== Staphylococcus aureus ATP-dependent helicase/deoxyribonuclease subunit B (addB) ==

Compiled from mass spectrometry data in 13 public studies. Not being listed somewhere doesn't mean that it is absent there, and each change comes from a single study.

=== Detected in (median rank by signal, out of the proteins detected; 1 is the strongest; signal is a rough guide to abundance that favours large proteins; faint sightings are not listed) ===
- cultured cells — #910 of 1500 (7 studies, 490 to 1200)

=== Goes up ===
- crizotinib (0.5x MIC, 1 h) vs untreated — S. aureus Newman cultured in TSB — 1.5x (n=3)
- 16 h vs 3 h of growth — cells of Staphylococcus aureus USA300 LAC grown in TSB — 1.8x (n=4)
- cefazolin (16 µg/mL) vs untreated — Staphylococcus aureus USA300 JE2 cultures in BHI broth — 3.7x (n=3)
- growth on bovine serum vs growth on BHI — Staphylococcus aureus JE2 (MRSA) cultures grown on agar — 4.1x (n=5)
- growth in milk vs growth on BHI — Staphylococcus aureus JE2 (MRSA) cultures grown on agar — 2.9x (n=5)

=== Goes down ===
- monensin-resistant mutant 1 vs susceptible parent strain — Staphylococcus aureus USA300 JE2 strains grown in Mueller-Hinton broth — 1.3x (n=2)
- monensin-resistant mutant 2 vs susceptible parent strain — Staphylococcus aureus USA300 JE2 strains grown in Mueller-Hinton broth — 1.7x (n=2)
- monensin-resistant mutant 3 vs susceptible parent strain — Staphylococcus aureus USA300 JE2 strains grown in Mueller-Hinton broth — 1.3x (n=2)
- monensin-resistant mutant 4 vs susceptible parent strain — Staphylococcus aureus USA300 JE2 strains grown in Mueller-Hinton broth — 1.6x (n=2)

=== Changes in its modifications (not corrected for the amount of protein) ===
- S120 phosphorylation (Q2FZT6): acidic pH 5.5 vs pH 7.4, wild type — Staphylococcus aureus NCTC 8325 cells — quantified only in WT pH 5.5 (n=4)
- Y116 phosphorylation (Q2FZT6): stp deletion vs wild type — Staphylococcus aureus cultures exposed to acidic DMEM — quantified only in wild type (n=4)